RPH1 – Protein RESISTANCE TO PHYTOPHTHORA 1, chloroplastic, Arabidopsis thaliana

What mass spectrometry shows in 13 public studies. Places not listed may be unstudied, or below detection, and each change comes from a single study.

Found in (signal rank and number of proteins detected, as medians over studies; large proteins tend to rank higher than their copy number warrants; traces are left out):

- whole plant	no. 1600 of 7300 (2 studies)
- rosette	no. 1900 of 4600 (2 studies, 1600 to 2200)
- seedling	no. 2000 of 4800 (4 studies, 1400 to 3200)
- leaf epidermis (Arabidopsis thaliana with Fusarium graminearum)	no. 2200 of 3600 (1 study)
- leaf	no. 2200 of 3700 (1 study)

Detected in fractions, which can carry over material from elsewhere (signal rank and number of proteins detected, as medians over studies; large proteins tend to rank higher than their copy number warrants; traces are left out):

- chloroplasts	no. 250 of 3700 (1 study)

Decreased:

- pNHP2 line vs wild type, in leaves of 28-day-old Arabidopsis thaliana plants: 1.7× (n=3)
- 150 mM NaCl for 2 days vs untreated, in Col-0, in seedlings of Arabidopsis thaliana Col-0: quantified only in Col-0 control (n=3)

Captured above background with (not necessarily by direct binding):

- YFP-RH3 pull-down vs untransformed control, Pst DC3000 hrcC- inoculated, in anti-GFP pull-downs from leaves of adult Arabidopsis thaliana plants inoculated with Pseudomonas syringae pv. tomato DC3000 hrcC-: quantified only in RH3 hrcC- (n=3)
- YFP-RH3 pull-down vs untransformed control, Pst DC3000 (HopZ1a) inoculated, in anti-GFP pull-downs from leaves of adult Arabidopsis thaliana plants inoculated with Pseudomonas syringae pv. tomato DC3000 (HopZ1a): quantified only in RH3 HopZ1a (n=3)